# SCO3688, Coenzyme Q-binding protein COQ10 START domain-containing protein in Streptomyces coelicolor

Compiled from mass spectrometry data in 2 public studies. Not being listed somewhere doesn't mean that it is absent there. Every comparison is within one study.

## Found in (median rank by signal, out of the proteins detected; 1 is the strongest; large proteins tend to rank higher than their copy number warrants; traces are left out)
• cultured cells  no. 1300 of 2000 (2 studies, 1300 to 1400)

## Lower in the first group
• Streptomyces coelicolor colonies grown on SFM agar | strain 2H1A vs wild type | quantified only in Wild type (n=3)
• Streptomyces coelicolor colonies grown on SFM agar | strain 2H1I vs wild type | quantified only in Wild type (n=3)
• Streptomyces coelicolor colonies grown on SFM agar | strain 8H1B vs wild type | quantified only in Wild type (n=3)
• Streptomyces coelicolor colonies grown on SFM agar | strain 9H1A vs wild type | quantified only in Wild type (n=3)
• Streptomyces coelicolor colonies grown on SFM agar | strain 9H1B vs wild type | quantified only in Wild type (n=3)